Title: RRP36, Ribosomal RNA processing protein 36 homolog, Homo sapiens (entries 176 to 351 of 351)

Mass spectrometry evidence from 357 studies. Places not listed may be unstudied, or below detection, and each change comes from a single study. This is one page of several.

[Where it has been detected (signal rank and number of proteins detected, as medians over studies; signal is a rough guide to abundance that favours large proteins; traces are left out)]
NCI-H929 cells	no. 5000 of 8500 (1 study)
pericytes (Homo sapiens with Human immunodeficiency virus 1 with Severe acute respiratory syndrome coronavirus 2)	no. 4300 of 6500 (1 study)
kidney tubular epithelial cells	no. 5200 of 9200 (1 study)
LPS141 cells	no. 4900 of 8200 (1 study)
HT-29 cells	no. 5000 of 8300 (4 studies, 2400 to 6100)
NCI-H1975 cells	no. 4900 of 7900 (1 study)
HaCaT cells	no. 5000 of 8400 (3 studies, 3900 to 6500)
A549 cells	no. 4700 of 7400 (11 studies, middle half 4000 to 5000)
osteoblasts	no. 4600 of 7100 (1 study)
GAMG cells	no. 4700 of 7400 (1 study)
Huh7 cells (Homo sapiens with SARS coronavirus)	no. 4400 of 6500 (1 study)
cultured cancer cells	no. 5100 of 8300 (1 study)
HEK293 Flp-In cells	no. 5100 of 8400 (1 study)
HMy2.C1R cells	no. 4900 of 7700 (1 study)
KM12SM cells	no. 4600 of 6700 (1 study)
SEM cells	no. 5100 of 8100 (1 study)
neural stem cells	no. 5200 of 8400 (2 studies, 4200 to 6300)
glioblastoma cells	no. 4800 of 7200 (1 study)
leukemic stem/progenitor cells	no. 5000 of 7800 (1 study)
mesangial cells	no. 4700 of 6800 (1 study)
JJN-3 cells	no. 5300 of 8400 (1 study)
head and neck squamous cell carcinoma tumor	no. 5500 of 9200 (1 study)
fibroblasts (Homo sapiens with Murine respirovirus)	no. 5000 of 7300 (1 study)
NCI-H1568 cells	no. 5000 of 7200 (1 study)
COR-L24 cells	no. 5500 of 8500 (1 study)
glioma stem cells	no. 5500 of 8500 (2 studies, 4600 to 6400)
OPM-2 cells	no. 5400 of 8100 (1 study)
PSN1 cells	no. 5700 of 8900 (1 study)
mobilized peripheral blood CD34+ cells	no. 5700 of 8300 (1 study)
lentoid bodies	no. 6000 of 8700 (1 study)

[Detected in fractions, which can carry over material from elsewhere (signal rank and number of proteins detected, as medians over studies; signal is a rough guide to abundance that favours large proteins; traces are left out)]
HCT116 cells, nucleoli	no. 260 of 970 (1 study)
U2OS cells, chromatin	no. 820 of 4400 (2 studies, 690 to 940)
HEK293 cells, Sarkosyl-soluble fraction	no. 900 of 3300 (1 study)
iPSC-derived cardiac fibroblast matrix, decellularized extracellular matrix	no. 1400 of 5700 (1 study)

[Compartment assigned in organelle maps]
nucleus	U2OS cells, NCI-H1568 cells, NCI-H1975 cells, NCI-H2009 cells, NCI-H727 cells, Flp-In 293 cells, HEK293 cells, iNeurons
nucleus, including nucleolus	HCC827 cells, MCF7 cells, NCI-H322 cells, U251 cells

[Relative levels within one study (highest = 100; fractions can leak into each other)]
CAL-51 cells 100, BT-20 cells 86, MCF7 cells 75, MDA-MB-157 cells 73, down to HCC1419 cells 50
HT-29 cells 100, induced pluripotent stem cells 44, RKO cells 20
embryonic stem cells 100, embryoid bodies 56, foreskin fibroblasts 53
SU.86.86 cells 100, KYSE-270 cells 84, COR-L24 cells 32, TT cells 21
HCT116 cells 100, U2OS cells 77, HEK293T cells 73, RPE1 cells 54
HepG2 cells 100, PH5CH hepatocytes 82, Hep3B cells 81, HLE cells 77, down to Huh7 cells 36
NCI-H2030 cells 100, SK-MEL-147 cells 75, BLM cells 69, A431 cells 63, down to MCF7 cells 49
MIA PaCa-2 cells 100, PANC-1 cells 84, SW1990 cells 59, Panc 10.05 cells 36, down to AsPC-1 cells 22
HepG2 cells 100, PH5CM-LTb1 cells 99, PH5CH-LTm cells 99, PH5CH cells 81, down to Huh7 cells 36
fractions of neural stem cells: nucleus 100, whole 60, cytosol 45

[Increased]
human A549 cells; NS1 G184R vs NS1 G184 virus (dsRNA-binding mutant, F103/M106 background): 1.9x (n=6)
human A673 Ewing sarcoma cells with doxycycline-inducible EWSR1-FLI1 shRNA; doxycycline-induced EWSR1-FLI1 knockdown vs untreated: 1.7x (n=3)
primary B cells isolated from human peripheral blood and cultured; EBV infection (2 days) vs uninfected: 1.9x (n=3)
primary B cells isolated from human peripheral blood and cultured; EBV infection (4 days) vs uninfected: 1.4x (n=3)
FACS-sorted erythroid cells from in vitro differentiation of human CD34+ hematopoietic stem and progenitor cells; orthochromatic stage vs polychromatophilic stage: 2.1x (n=4)
laser-microdissected epithelial cells from human fallopian tube lesions and high-grade serous carcinoma; invasive carcinoma vs FOXJ1-negative epithelium: 2.6x (n=6)
human GSC456 glioblastoma stem cells; YRDC knockdown vs control knockdown, both in high threonine medium: 1.4x (n=4)
human HEK293 Flp-In T-REx cells expressing PSMA4-miniTurbo; MG132 (20 µM, 4 h) vs untreated: 1.9x (n=4)
human HEK293T cells; chronic heat stress 39 °C for 1 day vs 37 °C, wild type: 1.9x (n=3)
human HEK293T cells; cPDS vs untreated: 1.7x (n=5)
human HEK293T cells; MG132 vs DMSO in complete medium: 2x (n=4)
human HEK293T cells; MG132 vs DMSO in cysteine-free medium: 2x (n=4)
human HFFF-TERT fibroblasts; MG132 (from 2 h after infection) vs no MG132, in vaccinia virus infection at 12 h: 3.3x (n=3)
human HMC3 microglial cells; narciclasine (24 h) vs DMSO: 1.8x (n=3)
human IMR90 lung fibroblasts; 8 uM Bortezomib (4 h) vs untreated, proliferative cells: 1.7x (n=4)
human IMR90 lung fibroblasts; 8 uM Bortezomib (4 h) vs untreated, senescent cells: 1.6x (n=4)
human induced pluripotent stem cells 201B7 vs human dermal fibroblasts HDF1388 in culture; iPSC 201B7 vs parental dermal fibroblasts: 2.5x (n=3)
lysosomes isolated by Lyso-IP from human K562 CRISPRi cells (total lysosomal extract); MYLIP knockdown vs non-targeting control: 1.4x (n=3)
IL-2 expanded human MAIT cells isolated from blood and cultured; stimulation (anti-CD3/CD28, IL-12, IL-18, 18 h) vs IL-2 only: 1.7x (n=4)
human OPM2 multiple myeloma cells; 3 nM carfilzomib (16 h) vs DMSO: 1.4x (n=3)
human induced pluripotent stem cell-derived retinal pigment epithelium monolayers; 12 h after enzymatic dissociation vs undissociated monolayer: 1.4x (n=3)
human UM-Chor1 chordoma cells expressing Cas9; TBXT-inhibiting DARPin D4 vs control DARPin E3_5, both with non-targeting sgRNA: 1.5x (n=3)

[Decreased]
human 1BR3-hTERT immortalized fibroblasts; 6 Gy irradiation (48 h) vs untreated, in PBRM1 knockout cells: 1.6x (n=2)
human 22Rv1 prostate cancer cells; PeS-9 (4 µM, 48 h) vs DMSO vehicle: 1.8x (n=3)
human A431 epidermoid carcinoma cells; gefitinib (48 h) vs untreated, both with control siRNA: 1.3x (n=3)
human Calu-3 cells; SARS-CoV-2 infection (24 h) vs mock: 1.5x (n=3)
10-week cortical organoids differentiated from human induced pluripotent stem cells vs human induced pluripotent stem cells (UCLiOO017-A-1 line); cortical organoids (IDMA medium) vs undifferentiated iPSCs: quantified only in iPSC (n=3)
cultured human cells (FamC set); Torin vs DMSO: 1.3x (n=4)
cultured human cells (FamB set); Torin plus ATR inhibitor vs Torin alone: 1.3x (n=4)
cultured human cells; FBL knockdown vs scrambled control, 96 h: 1.6x (n=3)
human neural stem cells differentiated in culture for 14 days vs human neural stem cells in culture; 14 days of differentiation (PBS) vs undifferentiated: 2x (n=3)
embryoid bodies differentiated from human H9 embryonic stem cells vs human H9 embryonic stem cells; embryoid body differentiation vs undifferentiated stem cells: 1.3x (n=3)
embryoid bodies differentiated from human HS980 embryonic stem cells vs human HS980 embryonic stem cells; embryoid body differentiation vs undifferentiated stem cells: 1.8x (n=3)
human HCC827 lung adenocarcinoma cells; gefitinib-resistant HCC827/GR vs parental HCC827: 2.4x (n=3)
human HEK293 cells; BI03058451 (1 µM, 24 h) vs DMSO: 1.5x (n=3)
human HEK293 cells; cycloheximide (100 µg/ml, 24 h) vs DMSO: 1.4x (n=3)
human HEK293 cells; CC-885 (1 µM, 24 h) vs DMSO: 1.5x (n=3)
CD34-positive hematopoietic stem cells from mobilized peripheral blood of healthy donors, expanded in vitro; 14 days on 2D polystyrene vs day 0: 2.5x (n=4)
human HepG2 hepatoma cells; acetaminophen vs DMSO vehicle: 1.8x (n=3)
human HepG2 hepatoma cells; diclofenac vs DMSO vehicle: 1.6x (n=3)
human HFFF-TERT fibroblasts; vaccinia virus 12 h vs 18 h mock: 1.5x (n=3)
human HFFF-TERT telomerase-immortalised foreskin fibroblasts; MVA infection (8 h) vs mock-infected: 2.9x (n=2)
human HFFF-TERT telomerase-immortalised foreskin fibroblasts; MVA infection (12 h) vs mock-infected: 4x (n=2)
human HFFF-TERT telomerase-immortalised foreskin fibroblasts; MVA infection (18 h) vs mock-infected: 4.3x (n=2)
human HFFF-TERT telomerase-immortalised foreskin fibroblasts; MVA infection with cytosine arabinoside (18 h) vs mock-infected: 1.5x (n=2)
proliferative early-passage human IMR90 lung fibroblasts; DMAG-17 (3 days) vs untreated: 2.9x (n=3)
induced hepatocytes differentiated from human iPSCs in culture vs human induced pluripotent stem cells; induced hepatocytes vs iPSCs, both control: quantified only in iPSC control (n=5)
human hiPSC-derived Ngn2-induced neurons vs human hiPSCs; Ngn2-induced neurons (18 days) vs hiPSCs: 4.6x (n=2)
H9 human embryonic stem cells differentiating into induced neurons by NGN2 induction; day 2 vs day 0 of neuronal differentiation: 1.4x (n=2)
H9 human embryonic stem cells differentiating into induced neurons by NGN2 induction; day 4 vs day 0 of neuronal differentiation: 2.3x (n=2)
H9 human embryonic stem cells differentiating into induced neurons by NGN2 induction; day 6 vs day 0 of neuronal differentiation: 2.3x (n=2)
H9 human embryonic stem cells differentiating into induced neurons by NGN2 induction; day 8 vs day 0 of neuronal differentiation: 2.9x (n=2); this study has 2 more such comparisons
human iPSC-derived cells carrying doxycycline-inducible NGN2, cultured feeder-free; day 7 of neuronal induction vs undifferentiated iPSCs: 7x (n=3)
human iPSC-derived cells carrying doxycycline-inducible NGN2, cultured feeder-free; day 14 of neuronal induction vs undifferentiated iPSCs: 11x (n=3)
human induced pluripotent stem cells differentiated into keratinocytes in culture; day 17 of differentiation vs day 0: 3.3x (n=5)
human KOLF2.1J iPSCs differentiated into neurons in culture; day 7 of neuronal differentiation vs undifferentiated iPSCs: 6.6x (n=5)
human KOLF2.1J iPSCs differentiated into neurons in culture; day 10 of neuronal differentiation vs undifferentiated iPSCs: quantified only in day 0 (n=5)
human KOLF2.1J iPSCs differentiated into neurons in culture; day 14 of neuronal differentiation vs undifferentiated iPSCs: quantified only in day 0 (n=5)
human KOLF2.1J iPSCs differentiated into neurons in culture; day 21 of neuronal differentiation vs undifferentiated iPSCs: quantified only in day 0 (n=5)
human KOLF2.1J iPSCs differentiated into neurons in culture; day 28 of neuronal differentiation vs undifferentiated iPSCs: quantified only in day 0 (n=5)
chronically BRAF-inhibitor adapted human K029A melanoma cells; pitavastatin (24 h) vs DMSO, in LacZ-expressing cells: 1.4x (n=3)
lysosomes isolated by Lyso-IP from human K562 CRISPRi cells (total lysosomal extract); ATP6V1E1 knockdown vs non-targeting control: 1.4x (n=3)
human LNCaP prostate cancer cells vs human RWPE-1 benign prostate epithelial cells; LNCaP prostate cancer cells vs benign RWPE-1 cells, both in MEM: 1.6x (n=3)
human LNCaP cells; compound T (48 h) vs DMSO: 2.1x (n=3)
human MCF7 breast cancer cells; tamoxifen-resistant (TAMR) vs parental, both serum-starved and unstimulated: 1.7x (n=3)
human MCF7 breast cancer cells; long-term estrogen-deprived (LTED) cells in their own estrogen-free medium vs parental cells in normal medium: 1.6x (n=3)
human MCF7 breast cancer cells; long-term estrogen deprivation vs parental regular medium: 2x (n=3)
human MDA-MB-231 breast cancer cells; palbociclib (7 days) vs DMSO, in serum-containing medium: 2x (n=2)
human MDA-MB-231 breast cancer cells; palbociclib (7 days) vs DMSO, serum-free medium for the last 24 h: 2x (n=3)
human MDA-MB-231 triple-negative breast cancer cells; radioresistant vs parental (radiosensitive): 3.4x (n=3)
human MM.1S multiple myeloma cells; E14 (1 µM, 18 h) vs DMSO: 1.5x (n=4)
human MOLM-14 acute myeloid leukemia cells; 100 nM crenolanib vs DMSO control: 1.9x (n=3)
human NCI-H1944 lung adenocarcinoma cells; IFN-γ (48 h) vs no IFN-γ, both with PTP4A1 siRNA: 1.3x (n=3)
human OV231 ovarian cancer cells; wheldone (1 µM, 24 h) vs DMSO: 1.6x (n=3)
human PANC-1 pancreatic cancer cells; PRLX-93936 (500 nM, 6 h) vs DMSO: 1.6x (n=2)
human PANC-1 pancreatic cancer cells; PRLX-93936 (500 nM, 10 h) vs DMSO: 2x (n=3)
human PANC-1 pancreatic cancer cells; RMC-7977 (168 h) vs DMSO: 1.7x (n=3)
human PaTu-8902 pancreatic cancer cells; 500 nM brequinar (24 h) vs DMSO: 1.4x (n=3)
human PaTu-8902 pancreatic cancer cells; 5 uM brequinar (24 h) vs DMSO: 3.4x (n=3)
human PaTu-8902 pancreatic cancer cells; 500 nM brequinar (7 days) vs DMSO: 2x (n=3)
human PaTu-8902 pancreatic cancer cells; 5 uM brequinar (7 days) vs DMSO: 3.8x (n=3)
human PaTu-8988T pancreatic cancer cells; 500 nM brequinar (24 h) vs DMSO: 1.3x (n=3)
human PaTu-8988T pancreatic cancer cells; 5 uM brequinar (24 h) vs DMSO: 5x (n=3)
human PC3 prostate cancer cells vs human RWPE-1 benign prostate epithelial cells; PC3 prostate cancer cells vs benign RWPE-1 cells, both in MEM: 1.5x (n=3)
human ReNcell neural stem cells differentiated into neurons; day 3 vs day 0 of neuronal induction, 2D culture: 3.4x (n=2)
human ReNcell neural stem cells differentiated into neurons; day 8 vs day 0 of neuronal induction, 2D culture: 3.9x (n=2)
human ReNcell neural stem cells differentiated into neurons; day 18 vs day 0 of neuronal induction, 2D culture: 3.4x (n=2)
human ReNcell neural stem cells differentiated into neurons; day 3 vs day 0 of neuronal induction, 3D culture: 2.5x (n=2); this study has 2 more such comparisons
human RPE1 cells arrested in G1 with palbociclib; palbociclib 6 days vs 2 days: 1.4x (n=3)
human SH-SY5Y neuroblastoma cells; differentiation for 10 days vs undifferentiated, wild type: 1.6x (n=3)
human pluripotent stem cells differentiating into cerebral organoids; 8 days vs 0 min of differentiation: 1.4x (n=4)
human THP-1 cells; Semliki Forest virus infection vs mock: 1.5x (n=4)
XRNAX interphase extracts from KSHV-infected human TREx-BCBL1-RTA cells; lytic reactivation vs latent, both UV-crosslinked: quantified only in latent UV (n=2)
human naive pluripotent stem cells differentiated in 2D culture toward trophectoderm; 2% DMSO vs N2B27 medium without DMSO: 1.6x
human U1 promonocytic cells latently infected with HIV-1; prostratin vs untreated: 1.3x (n=3)
human U1 promonocytic cells latently infected with HIV-1; DON vs untreated: 1.6x (n=3)
human U1 promonocytic cells latently infected with HIV-1; DON plus prostratin vs untreated: 1.5x (n=3)
human U937 promonocytic cells; DON vs untreated: 1.4x (n=3)
human U937 promonocytic cells; DON plus prostratin vs untreated: 1.8x (n=3)
human VL-17A cells (HepG2 derivative overexpressing alcohol dehydrogenase and CYP2E1); 100 mM ethanol for 48 h vs untreated: 1.7x (n=5)

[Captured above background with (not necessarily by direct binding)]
anti-FLAG pull-downs from human 293FT cells; FLAG-SPSB1 pull-down vs empty vector pull-down: 5.1x (n=4)
nuclear extract pull-downs from human diffuse midline glioma cells; CBX2 pull-down vs parental control: 2.9x (n=3)
UV-crosslinked human HCT116 cells, RNA-crosslinked proteins released by targeted RNase H digestion; RNase H digestion of full-length 45S rRNA vs no RNase H: quantified only in 45S digested (n=4)
streptavidin pull-downs of biotinylated proteins from human HEK293 Flp-In T-REx cells expressing FLAG-TurboID constructs; full-length RNPS1-TurboID vs NLS-TurboID control: quantified only in RNPS1 full-length (n=4)
streptavidin pull-downs of biotinylated proteins from human HEK293 Flp-In T-REx cells expressing Myc-UltraID constructs; full-length RNPS1-UltraID vs NLS-UltraID control: quantified only in RNPS1 full-length (n=4)
anti-FLAG pull-downs from human Flp-In T-REx HEK-293 cells expressing BirA-FLAG-GATAD1; GATAD1 S102P pull-down vs non-induced control: 2.1x (n=3)
streptavidin pull-downs of biotinylated proteins from human HEK293T cells expressing BioID-Myc constructs; BioID-Myc-EYA4 pull-down vs BioID-Myc alone: quantified only in BioID-EYA4 (n=4)
anti-FLAG pull-downs from human SW620 colon cancer cells; Flag-Tet2CD pull-down vs empty vector pull-down: 2.4x (n=3, technical repeats)

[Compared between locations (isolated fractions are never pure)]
Homo sapiens CD4+ T cells; nucleus vs cytosol, resting cells: 5.6x higher (n=3)
Homo sapiens cultured cells; nucleus vs cytoplasm in mock-infected cells: quantified only in mock nucleus (n=4)
Homo sapiens; cultured fibroblasts vs cultured keratinocytes: 9.1x higher (n=5)
Homo sapiens; foreskin fibroblasts vs H9 embryonic stem cells: 1.7x lower (n=3)
Homo sapiens; foreskin fibroblasts vs HS980 embryonic stem cells: 1.9x lower (n=3)
Homo sapiens foreskin fibroblasts; nuclear vs cytoplasmic fraction, mock-infected: quantified only in Nucleus mock (n=3)
Homo sapiens; immortalized HCMEC/D3 cells vs primary HBMVEC: 2.8x higher (n=3)
Homo sapiens; HT-29 cells vs iPSCs: 2.2x higher (n=3)
human neural stem cells; nucleus vs cytosol: 2.2x higher (n=4)

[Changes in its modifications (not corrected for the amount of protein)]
S73 phosphorylation (Q96EU6): FACS-sorted erythroid cells from in vitro differentiation of human CD34+ hematopoietic stem and progenitor cells; orthochromatic stage vs polychromatophilic stage: 4.6x lower (n=4)
S73 phosphorylation (Q96EU6): human NCI-H358 lung cancer cells; MRTX1257 (24 h) vs DMSO: 2.9x lower (n=4)
S73 phosphorylation (Q96EU6): human MIA PaCa-2 pancreatic cancer cells; MRTX1257 (24 h) vs DMSO: 3.3x lower (n=4)
S73 phosphorylation (Q96EU6): human pancreatic ductal adenocarcinoma cells; copanlisib (24 h) vs vehicle control (24 h): 3.2x lower (n=3)
S73 phosphorylation (Q96EU6): human pancreatic ductal adenocarcinoma cells; copanlisib plus subasumstat (24 h) vs vehicle control (24 h): 2.5x lower (n=3)
S73 phosphorylation (Q96EU6): human retinal pigment epithelial cells; okadaic acid vs untreated: 1.6x lower (n=3)
S73 phosphorylation (Q96EU6): human RPE1 epithelial cells; DYRK1B-SFB overexpression (doxycycline, 36 h) vs DYRK1B control line: 2.9x lower (n=2)
S73 phosphorylation (Q96EU6): human RPE-1 retinal pigment epithelial cells; DYRK1A(WT)-SFB overexpression vs parental: 3.4x lower (n=4)
S73 phosphorylation (Q96EU6): human RPE-1 retinal pigment epithelial cells; kinase-dead DYRK1A(K188R)-SFB vs wild-type DYRK1A-SFB overexpression: 3x higher (n=4)
S73 phosphorylation (Q96EU6): human pluripotent stem cells differentiating into cerebral organoids; 4 days vs 0 min of differentiation: 1.5x lower (n=4)
S73 phosphorylation (Q96EU6): human pluripotent stem cells differentiating into cerebral organoids; 8 days vs 0 min of differentiation: 2x lower (n=4)
S73 phosphorylation (Q96EU6): human SW-480 colorectal adenocarcinoma cells; LB-100 (4 µM, 12 h) vs untreated: 1.8x lower (n=4)
S73 phosphorylation (Q96EU6): human U251 glioblastoma cells; 10 µM ALGERNON (72 h) vs untreated: 2.1x higher (n=4)